Caenorhabditis elegans DUF7087 domain-containing protein (CELE_Y38C1AA.7) [Q9N431]

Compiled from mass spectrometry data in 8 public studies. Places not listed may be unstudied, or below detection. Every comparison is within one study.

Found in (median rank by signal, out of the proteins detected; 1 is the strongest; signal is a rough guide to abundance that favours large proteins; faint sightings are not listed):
- whole organism [#1600 of 4200 (2 studies, 1400 to 1800)]
- whole body [#2300 of 5100 (4 studies, 1200 to 2700)]
- young adult [#3700 of 5400 (1 study)]

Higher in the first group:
- whole adult C. elegans worms | day 15 vs day 1 of adulthood, wild type | 1.9× (n=4)
- whole 4-day-old adult Caenorhabditis elegans EG1285 unc-47p::GFP GABAergic reporter worms | 200 µg/mL silica nanoparticles vs water mock control | 2.1× (n=6)

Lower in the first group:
- insoluble fraction of lysate from non-synchronized hsp-17 deletion Caenorhabditis elegans heated at 37 °C | added Sip1 vs no added chaperone | 5.1× (n=4)
- whole adult C. elegans worms | day 5 vs day 1 of adulthood, wild type | 2.2× (n=4)
- whole adult C. elegans worms | daf-2(e1370) vs wild type, both at day 15 of adulthood | 2× (n=4)
- whole adult Caenorhabditis elegans worms fed E. coli HT115 | adult day 12 vs adult day 2, both control RNAi | quantified only in control day 2 (n=5)